== Oryza sativa LOC_Os03g06980 Expressed protein ==

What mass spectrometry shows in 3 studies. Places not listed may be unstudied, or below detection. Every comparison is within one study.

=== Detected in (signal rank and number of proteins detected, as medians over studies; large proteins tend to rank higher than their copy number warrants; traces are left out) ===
- shoot [no. 2400 of 4300 (1 study)]
- shoot (Oryza sativa with Rhizoctonia solani) [no. 2500 of 4300 (1 study)]
- leaf [no. 3100 of 4600 (2 studies, 2000 to 4100)]